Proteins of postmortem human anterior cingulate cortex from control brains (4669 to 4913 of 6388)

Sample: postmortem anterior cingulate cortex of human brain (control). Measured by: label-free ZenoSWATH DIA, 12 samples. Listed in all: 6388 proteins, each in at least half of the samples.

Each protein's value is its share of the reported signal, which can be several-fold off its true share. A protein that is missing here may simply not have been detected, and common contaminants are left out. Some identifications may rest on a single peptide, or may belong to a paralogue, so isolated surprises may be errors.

| rank | gene | description | share (ppm) | seen in |
| --- | --- | --- | --- | --- |
| 4669 | PCDHGC5 | Protocadherin gamma-C5 | 11 | 12/12 |
| 4670 | TPRKB | EKC/KEOPS complex subunit TPRKB | 11 | 12/12 |
| 4671 | PJA2 | E3 ubiquitin-protein ligase Praja-2 | 11 | 12/12 |
| 4672 | HACD2 | Very-long-chain (3R)-3-hydroxyacyl-CoA dehydratase 2 | 11 | 12/12 |
| 4673 | LARP6 | La-related protein 6 | 11 | 12/12 |
| 4674 | MICU1 | Calcium uptake protein 1, mitochondrial | 11 | 12/12 |
| 4675 | COMMD5 | COMM domain-containing protein 5 | 11 | 12/12 |
| 4676 | COMMD1 | COMM domain-containing protein 1 | 11 | 12/12 |
| 4677 | TMEM256 | Transmembrane protein 256 | 11 | 12/12 |
| 4678 | KCNB1 | Potassium voltage-gated channel subfamily B member 1 | 11 | 12/12 |
| 4679 | BORCS7 | BLOC-1-related complex subunit 7 | 11 | 12/12 |
| 4680 | ELOVL4 | Very long chain fatty acid elongase 4 | 11 | 12/12 |
| 4681 | KCTD7 | BTB/POZ domain-containing protein KCTD7 | 11 | 12/12 |
| 4682 | RPL32 | Large ribosomal subunit protein eL32 | 11 | 11/12 |
| 4683 | LAIR1 | Leukocyte-associated immunoglobulin-like receptor 1 | 11 | 12/12 |
| 4684 | AAMP | Angio-associated migratory cell protein | 11 | 12/12 |
| 4685 | TMUB1 | Transmembrane and ubiquitin-like domain-containing protein 1 | 11 | 12/12 |
| 4686 | WDR81 | WD repeat-containing protein 81 | 11 | 12/12 |
| 4687 | PEAK1 | Inactive tyrosine-protein kinase PEAK1 | 11 | 12/12 |
| 4688 | RAC3 | Ras-related C3 botulinum toxin substrate 3 | 11 | 12/12 |
| 4689 | ARB2A | Cotranscriptional regulator ARB2A | 11 | 12/12 |
| 4690 | KLHL42 | Kelch-like protein 42 | 11 | 12/12 |
| 4691 | EMILIN2 | EMILIN-2 | 11 | 11/12 |
| 4692 | HM13 | Signal peptide peptidase | 11 | 12/12 |
| 4693 | MAP7 | Ensconsin | 11 | 12/12 |
| 4694 | CYP51A1 | Lanosterol 14-alpha demethylase | 11 | 12/12 |
| 4695 | CDIPT | CDP-diacylglycerol--inositol 3-phosphatidyltransferase | 11 | 12/12 |
| 4696 | URM1 | Ubiquitin-related modifier 1 | 11 | 11/12 |
| 4697 | LIAS | Lipoyl synthase, mitochondrial | 11 | 12/12 |
| 4698 | KIDINS220 | Kinase D-interacting substrate of 220 kDa | 11 | 12/12 |
| 4699 | NUP85 | Nuclear pore complex protein Nup85 | 11 | 12/12 |
| 4700 | NT5C3A | Cytosolic 5'-nucleotidase 3A | 11 | 12/12 |
| 4701 | GNPAT | Dihydroxyacetone phosphate acyltransferase | 11 | 12/12 |
| 4702 | ALG5 | Dolichyl-phosphate beta-glucosyltransferase | 11 | 12/12 |
| 4703 | RABGAP1L | Rab GTPase-activating protein 1-like | 11 | 12/12 |
| 4704 | FBXW9 | F-box/WD repeat-containing protein 9 | 11 | 12/12 |
| 4705 | HCCS | Holocytochrome c-type synthase | 11 | 12/12 |
| 4706 | SVIL | Supervillin | 11 | 11/12 |
| 4707 | DHX36 | ATP-dependent DNA/RNA helicase DHX36 | 11 | 12/12 |
| 4708 | DCAF8 | DDB1- and CUL4-associated factor 8 | 11 | 12/12 |
| 4709 | ANKIB1 | Ankyrin repeat and IBR domain-containing protein 1 | 11 | 12/12 |
| 4710 | CD63 | CD63 antigen | 11 | 7/12 |
| 4711 | ABCD2 | ATP-binding cassette sub-family D member 2 | 11 | 12/12 |
| 4712 | MCF2L | Guanine nucleotide exchange factor DBS | 11 | 12/12 |
| 4713 | IL6ST | Interleukin-6 receptor subunit beta | 11 | 12/12 |
| 4714 | SLC4A3 | Anion exchange protein 3 | 11 | 12/12 |
| 4715 | ZDHHC6 | Palmitoyltransferase ZDHHC6 | 11 | 9/12 |
| 4716 | OS9 | Protein OS-9 | 11 | 10/12 |
| 4717 | CDC5L | Cell division cycle 5-like protein | 11 | 12/12 |
| 4718 | GRAMD1B | Protein Aster-B | 11 | 12/12 |
| 4719 | SON | Protein SON | 11 | 12/12 |
| 4720 | MEGF8 | Multiple epidermal growth factor-like domains protein 8 | 11 | 12/12 |
| 4721 | FOCAD | Focadhesin | 11 | 12/12 |
| 4722 | ARMC6 | Armadillo repeat-containing protein 6 | 11 | 12/12 |
| 4723 | PTPRR | Receptor-type tyrosine-protein phosphatase R | 11 | 12/12 |
| 4724 | PAAF1 | Proteasomal ATPase-associated factor 1 | 11 | 12/12 |
| 4725 | ZMIZ1 | Zinc finger MIZ domain-containing protein 1 | 11 | 12/12 |
| 4726 | TMBIM1 | Protein lifeguard 3 | 11 | 11/12 |
| 4727 | CTDNEP1 | CTD nuclear envelope phosphatase 1 | 11 | 11/12 |
| 4728 | DYSF | Dysferlin | 11 | 10/12 |
| 4729 | NWD2 | NACHT and WD repeat domain-containing protein 2 | 11 | 12/12 |
| 4730 | ROBO1 | Roundabout homolog 1 | 11 | 12/12 |
| 4731 | BRINP2 | BMP/retinoic acid-inducible neural-specific protein 2 | 11 | 12/12 |
| 4732 | PHLDB1 | Pleckstrin homology-like domain family B member 1 | 11 | 12/12 |
| 4733 | B3GAT3 | Galactosylgalactosylxylosylprotein 3-beta-glucuronosyltransferase 3 | 11 | 12/12 |
| 4734 | ENDOG | Endonuclease G, mitochondrial | 11 | 12/12 |
| 4735 | GCAT | 2-amino-3-ketobutyrate coenzyme A ligase, mitochondrial | 11 | 12/12 |
| 4736 | NEK6 | Serine/threonine-protein kinase Nek6 | 11 | 11/12 |
| 4737 | UVRAG | UV radiation resistance-associated gene protein | 11 | 12/12 |
| 4738 | NPDC1 | Neural proliferation differentiation and control protein 1 | 11 | 12/12 |
| 4739 | SLC33A1 | Acetyl-coenzyme A transporter 1 | 11 | 12/12 |
| 4740 | AP4S1 | AP-4 complex subunit sigma-1 | 11 | 12/12 |
| 4741 | MRGPRF | Mas-related G-protein coupled receptor member F | 11 | 11/12 |
| 4742 | RYR3 | Ryanodine receptor 3 | 11 | 12/12 |
| 4743 | TTBK1 | Tau-tubulin kinase 1 | 11 | 12/12 |
| 4744 | SLC1A1 | Excitatory amino acid transporter 3 | 11 | 10/12 |
| 4745 | MYL9 | Myosin regulatory light polypeptide 9 | 11 | 8/12 |
| 4746 | FANCG | Fanconi anemia group G protein | 11 | 8/12 |
| 4747 | FOXRED1 | FAD-dependent oxidoreductase domain-containing protein 1 | 11 | 12/12 |
| 4748 | CHML | Rab proteins geranylgeranyltransferase component A 2 | 11 | 12/12 |
| 4749 | ENPP5 | Ectonucleotide pyrophosphatase/phosphodiesterase family member 5 | 11 | 12/12 |
| 4750 | FRMPD4 | FERM and PDZ domain-containing protein 4 | 11 | 12/12 |
| 4751 | C1orf50 | Uncharacterized protein C1orf50 | 11 | 12/12 |
| 4752 | TRIP12 | E3 ubiquitin-protein ligase TRIP12 | 11 | 12/12 |
| 4753 | VWA1 | von Willebrand factor A domain-containing protein 1 | 11 | 12/12 |
| 4754 | GBP1 | Guanylate-binding protein 1 | 11 | 12/12 |
| 4755 | JMJD7 | Bifunctional peptidase and (3S)-lysyl hydroxylase JMJD7 | 11 | 12/12 |
| 4756 | SLC12A9 | Solute carrier family 12 member 9 | 11 | 12/12 |
| 4757 | ATXN2 | Ataxin-2 | 11 | 12/12 |
| 4758 | PTPRC | Receptor-type tyrosine-protein phosphatase C | 11 | 12/12 |
| 4759 | EPHA5 | Ephrin type-A receptor 5 | 11 | 12/12 |
| 4760 | WDR5 | WD repeat-containing protein 5 | 11 | 12/12 |
| 4761 | SLC23A2 | Solute carrier family 23 member 2 | 11 | 12/12 |
| 4762 | YLPM1 | YLP motif-containing protein 1 | 10 | 12/12 |
| 4763 | NTNG1 | Netrin-G1 | 10 | 12/12 |
| 4764 | GOLGB1 | Golgin subfamily B member 1 | 10 | 12/12 |
| 4765 | GPN1 | GPN-loop GTPase 1 | 10 | 12/12 |
| 4766 | UBE2G2 | Ubiquitin-conjugating enzyme E2 G2 | 10 | 12/12 |
| 4767 | MDGA2 | MAM domain-containing glycosylphosphatidylinositol anchor protein 2 | 10 | 12/12 |
| 4768 | NUP133 | Nuclear pore complex protein Nup133 | 10 | 12/12 |
| 4769 | TMEM41A | Transmembrane protein 41A | 10 | 12/12 |
| 4770 | BBS2 | BBSome complex member BBS2 | 10 | 11/12 |
| 4771 | NPM2 | Nucleoplasmin-2 | 10 | 12/12 |
| 4772 | LDAH | Lipid droplet-associated hydrolase | 10 | 12/12 |
| 4773 | DIXDC1 | Dixin | 10 | 12/12 |
| 4774 | CACNA1C | Voltage-dependent L-type calcium channel subunit alpha-1C | 10 | 12/12 |
| 4775 | DENND11 | DENN domain-containing protein 11 | 10 | 12/12 |
| 4776 | RABEPK | Rab9 effector protein with kelch motifs | 10 | 12/12 |
| 4777 | LMBRD1 | Lysosomal cobalamin transport escort protein LMBD1 | 10 | 12/12 |
| 4778 | CACNB2 | Voltage-dependent L-type calcium channel subunit beta-2 | 10 | 12/12 |
| 4779 | OAS2 | 2'-5'-oligoadenylate synthase 2 | 10 | 11/12 |
| 4780 | DERA | Deoxyribose-phosphate aldolase | 10 | 12/12 |
| 4781 | PPP2R2B | Serine/threonine-protein phosphatase 2A 55 kDa regulatory subunit B beta isoform | 10 | 12/12 |
| 4782 | DRC12 | Dynein regulatory complex protein 12 | 10 | 12/12 |
| 4783 | MOCS3 | Adenylyltransferase and sulfurtransferase MOCS3 | 10 | 12/12 |
| 4784 | ATG13 | Autophagy-related protein 13 | 10 | 12/12 |
| 4785 | NAT14 | Probable N-acetyltransferase 14 | 10 | 11/12 |
| 4786 | SH3PXD2B | SH3 and PX domain-containing protein 2B | 10 | 12/12 |
| 4787 | LARP4B | La-related protein 4B | 10 | 12/12 |
| 4788 | DOLPP1 | Dolichyldiphosphatase 1 | 10 | 12/12 |
| 4789 | FIG4 | Polyphosphoinositide phosphatase | 10 | 12/12 |
| 4790 | ROMO1 | Reactive oxygen species modulator 1 | 10 | 12/12 |
| 4791 | IDS | Iduronate 2-sulfatase | 10 | 12/12 |
| 4792 | FOXK1 | Forkhead box protein K1 | 10 | 12/12 |
| 4793 | SDF2L1 | Stromal cell-derived factor 2-like protein 1 | 10 | 12/12 |
| 4794 | TMEM123 | Porimin | 10 | 11/12 |
| 4795 | GOLPH3 | Golgi phosphoprotein 3 | 10 | 12/12 |
| 4796 | DAPK1 | Death-associated protein kinase 1 | 10 | 12/12 |
| 4797 | NF2 | Merlin | 10 | 12/12 |
| 4798 | FLCN | Folliculin | 10 | 12/12 |
| 4799 | HDHD5 | Haloacid dehalogenase-like hydrolase domain-containing 5 | 10 | 12/12 |
| 4800 | SLC25A51 | Mitochondrial nicotinamide adenine dinucleotide transporter SLC25A51 | 10 | 12/12 |
| 4801 | TES | Testin | 10 | 12/12 |
| 4802 | SSTR2 | Somatostatin receptor type 2 | 10 | 11/12 |
| 4803 | ABTB3 | Ankyrin repeat- and BTB/POZ domain-containing protein 3 | 10 | 12/12 |
| 4804 | TPK1 | Thiamine pyrophosphokinase 1 | 10 | 12/12 |
| 4805 | F2 | Prothrombin | 10 | 12/12 |
| 4806 | POLDIP3 | Polymerase delta-interacting protein 3 | 10 | 12/12 |
| 4807 | MBLAC1 | Metallo-beta-lactamase domain-containing protein 1 | 10 | 12/12 |
| 4808 | MVK | Mevalonate kinase | 10 | 12/12 |
| 4809 | IER3IP1 | Immediate early response 3-interacting protein 1 | 10 | 11/12 |
| 4810 | SERPINF2 | Alpha-2-antiplasmin | 10 | 11/12 |
| 4811 | ITGA2 | Integrin alpha-2 | 10 | 12/12 |
| 4812 | RPS25 | Small ribosomal subunit protein eS25 | 10 | 12/12 |
| 4813 | ABLIM3 | Actin-binding LIM protein 3 | 10 | 12/12 |
| 4814 | GARNL3 | GTPase-activating Rap/Ran-GAP domain-like protein 3 | 10 | 12/12 |
| 4815 | MYORG | Myogenesis-regulating glycosidase | 10 | 11/12 |
| 4816 | UBFD1 | Ubiquitin domain-containing protein UBFD1 | 10 | 12/12 |
| 4817 | MRPL2 | Large ribosomal subunit protein uL2m | 10 | 12/12 |
| 4818 | KLHL26 | Kelch-like protein 26 | 10 | 12/12 |
| 4819 | UNC5A | Netrin receptor UNC5A | 10 | 12/12 |
| 4820 | GLMN | Glomulin | 10 | 12/12 |
| 4821 | EML3 | Echinoderm microtubule-associated protein-like 3 | 10 | 12/12 |
| 4822 | SUPT5H | Transcription elongation factor SPT5 | 10 | 12/12 |
| 4823 | TMEFF1 | Tomoregulin-1 | 10 | 12/12 |
| 4824 | DYNLT1 | Dynein light chain Tctex-type 1 | 10 | 12/12 |
| 4825 | SEPHS1 | Selenide, water dikinase 1 | 10 | 12/12 |
| 4826 | F11R | Junctional adhesion molecule A | 10 | 12/12 |
| 4827 | ARAP1 | Arf-GAP with Rho-GAP domain, ANK repeat and PH domain-containing protein 1 | 10 | 12/12 |
| 4828 | PIPOX | Peroxisomal sarcosine oxidase | 10 | 12/12 |
| 4829 | HAGHL | Hydroxyacylglutathione hydrolase-like protein | 10 | 12/12 |
| 4830 | SBF2 | Myotubularin-related protein 13 | 10 | 12/12 |
| 4831 | ZNFX1 | NFX1-type zinc finger-containing protein 1 | 10 | 12/12 |
| 4832 | PAPSS1 | Bifunctional 3'-phosphoadenosine 5'-phosphosulfate synthase 1 | 10 | 12/12 |
| 4833 | NLGN1 | Neuroligin-1 | 10 | 12/12 |
| 4834 | TMEM120A | Transmembrane protein 120A | 10 | 12/12 |
| 4835 | WASH3P/WASH2P | Putative WAS protein family homolog 3 | 10 | 11/12 |
| 4836 | LYSMD2 | LysM and putative peptidoglycan-binding domain-containing protein 2 | 10 | 12/12 |
| 4837 | JAKMIP1 | Janus kinase and microtubule-interacting protein 1 | 10 | 12/12 |
| 4838 | SERPINH1 | Serpin H1 | 10 | 12/12 |
| 4839 | SYTL2 | Synaptotagmin-like protein 2 | 10 | 12/12 |
| 4840 | SART1 | U4/U6.U5 tri-snRNP-associated protein 1 | 10 | 12/12 |
| 4841 | PTS | 6-pyruvoyl tetrahydrobiopterin synthase | 10 | 12/12 |
| 4842 | LPCAT3 | Lysophospholipid acyltransferase 5 | 10 | 10/12 |
| 4843 | COA1 | Cytochrome c oxidase assembly factor 1 homolog | 10 | 12/12 |
| 4844 | PLCB4 | 1-phosphatidylinositol 4,5-bisphosphate phosphodiesterase beta-4 | 10 | 12/12 |
| 4845 | SDC2 | Syndecan-2 | 10 | 12/12 |
| 4846 | N4BP1 | NEDD4-binding protein 1 | 10 | 12/12 |
| 4847 | PCM1 | Pericentriolar material 1 protein | 10 | 12/12 |
| 4848 | MRS2 | Magnesium transporter MRS2 homolog, mitochondrial | 10 | 12/12 |
| 4849 | SERINC5 | Serine incorporator 5 | 10 | 9/12 |
| 4850 | PARL | Presenilin-associated rhomboid-like protein, mitochondrial | 10 | 12/12 |
| 4851 | LRFN2 | Leucine-rich repeat and fibronectin type-III domain-containing protein 2 | 10 | 12/12 |
| 4852 | SH2D3C | SH2 domain-containing protein 3C | 10 | 12/12 |
| 4853 | PLXDC2 | Plexin domain-containing protein 2 | 10 | 12/12 |
| 4854 | PHKA2 | Phosphorylase b kinase regulatory subunit alpha, liver isoform | 10 | 12/12 |
| 4855 | C1QTNF4 | Complement C1q tumor necrosis factor-related protein 4 | 10 | 12/12 |
| 4856 | U2SURP | U2 snRNP-associated SURP motif-containing protein | 9.9 | 12/12 |
| 4857 | RNF40 | E3 ubiquitin-protein ligase BRE1B | 9.9 | 12/12 |
| 4858 | ITIH2 | Inter-alpha-trypsin inhibitor heavy chain H2 | 9.9 | 12/12 |
| 4859 | PGS1 | CDP-diacylglycerol--glycerol-3-phosphate 3-phosphatidyltransferase, mitochondrial | 9.9 | 12/12 |
| 4860 | QRSL1 | Glutamyl-tRNA(Gln) amidotransferase subunit A, mitochondrial | 9.9 | 12/12 |
| 4861 | PDLIM4 | PDZ and LIM domain protein 4 | 9.9 | 12/12 |
| 4862 | JUP | Junction plakoglobin | 9.9 | 12/12 |
| 4863 | SF3B4 | Splicing factor 3B subunit 4 | 9.9 | 12/12 |
| 4864 | USP25 | Ubiquitin carboxyl-terminal hydrolase 25 | 9.9 | 12/12 |
| 4865 | PLCH2 | 1-phosphatidylinositol 4,5-bisphosphate phosphodiesterase eta-2 | 9.9 | 12/12 |
| 4866 | FAM117B | Protein FAM117B | 9.8 | 12/12 |
| 4867 | LRRC4 | Leucine-rich repeat-containing protein 4 | 9.8 | 11/12 |
| 4868 | TNFAIP8L3 | Tumor necrosis factor alpha-induced protein 8-like protein 3 | 9.8 | 12/12 |
| 4869 | DHRS13 | Dehydrogenase/reductase SDR family member 13 | 9.8 | 12/12 |
| 4870 | FBXO21 | F-box only protein 21 | 9.8 | 12/12 |
| 4871 | WWC1 | Protein KIBRA | 9.8 | 12/12 |
| 4872 | ATP13A2 | Polyamine-transporting ATPase 13A2 | 9.8 | 12/12 |
| 4873 | CELF3 | CUGBP Elav-like family member 3 | 9.8 | 11/12 |
| 4874 | OAS3 | 2'-5'-oligoadenylate synthase 3 | 9.8 | 12/12 |
| 4875 | WWOX | WW domain-containing oxidoreductase | 9.8 | 12/12 |
| 4876 | FASTKD5 | FAST kinase domain-containing protein 5, mitochondrial | 9.8 | 12/12 |
| 4877 | ELANE | Neutrophil elastase | 9.8 | 9/12 |
| 4878 | ARHGEF4 | Rho guanine nucleotide exchange factor 4 | 9.8 | 12/12 |
| 4879 | ANKRD46 | Ankyrin repeat domain-containing protein 46 | 9.8 | 10/12 |
| 4880 | PRTN3 | Myeloblastin | 9.8 | 10/12 |
| 4881 | CHUK | Inhibitor of nuclear factor kappa-B kinase subunit alpha | 9.8 | 12/12 |
| 4882 | PTPMT1 | Phosphatidylglycerophosphatase and protein-tyrosine phosphatase 1 | 9.7 | 12/12 |
| 4883 | RUNDC3B | RUN domain-containing protein 3B | 9.7 | 12/12 |
| 4884 | ORMDL2/ORMDL3/ORMDL1 | ORM1-like protein 2 | 9.7 | 10/12 |
| 4885 | GALNS | N-acetylgalactosamine-6-sulfatase | 9.7 | 12/12 |
| 4886 | RBM12B | RNA-binding protein 12B | 9.7 | 12/12 |
| 4887 | ASPHD1 | Aspartate beta-hydroxylase domain-containing protein 1 | 9.7 | 12/12 |
| 4888 | LRRTM3 | Leucine-rich repeat transmembrane neuronal protein 3 | 9.7 | 12/12 |
| 4889 | STMN4 | Stathmin-4 | 9.7 | 11/12 |
| 4890 | TGFB1I1 | Transforming growth factor beta-1-induced transcript 1 protein | 9.7 | 12/12 |
| 4891 | XIAP | E3 ubiquitin-protein ligase XIAP | 9.7 | 9/12 |
| 4892 | MAP4K2 | Mitogen-activated protein kinase kinase kinase kinase 2 | 9.7 | 12/12 |
| 4893 | THSD7A | Thrombospondin type-1 domain-containing protein 7A | 9.7 | 12/12 |
| 4894 | SELENOF | Selenoprotein F | 9.7 | 12/12 |
| 4895 | RNPS1 | RNA-binding protein with serine-rich domain 1 | 9.7 | 12/12 |
| 4896 | MPP7 | MAGUK p55 subfamily member 7 | 9.7 | 12/12 |
| 4897 | DDX18 | ATP-dependent RNA helicase DDX18 | 9.7 | 12/12 |
| 4898 | CDC23 | Cell division cycle protein 23 homolog | 9.7 | 12/12 |
| 4899 | SLC13A5 | Na(+)/citrate cotransporter | 9.7 | 12/12 |
| 4900 | TRMT11 | tRNA (guanine(10)-N(2))-methyltransferase TRMT11 | 9.6 | 12/12 |
| 4901 | LAMA1 | Laminin subunit alpha-1 | 9.6 | 11/12 |
| 4902 | TAP2 | Antigen peptide transporter 2 | 9.6 | 12/12 |
| 4903 | HSCB | Iron-sulfur cluster co-chaperone protein HscB | 9.6 | 12/12 |
| 4904 | ASH2L | Set1/Ash2 histone methyltransferase complex subunit ASH2 | 9.6 | 12/12 |
| 4905 | OVCA2 | Esterase OVCA2 | 9.6 | 12/12 |
| 4906 | FERRY3 | Ferry endosomal RAB5 effector complex subunit 3 | 9.6 | 12/12 |
| 4907 | TMEM50B | Transmembrane protein 50B | 9.6 | 11/12 |
| 4908 | LRBA | Lipopolysaccharide-responsive and beige-like anchor protein | 9.6 | 12/12 |
| 4909 | ALG9 | Alpha-1,2-mannosyltransferase ALG9 | 9.6 | 12/12 |
| 4910 | NMNAT3 | Nicotinamide/nicotinic acid mononucleotide adenylyltransferase 3 | 9.6 | 12/12 |
| 4911 | PTP4A2 | Protein tyrosine phosphatase type IVA 2 | 9.6 | 12/12 |
| 4912 | RAB11A | Ras-related protein Rab-11A | 9.6 | 12/12 |
| 4913 | MELTF | Melanotransferrin | 9.6 | 11/12 |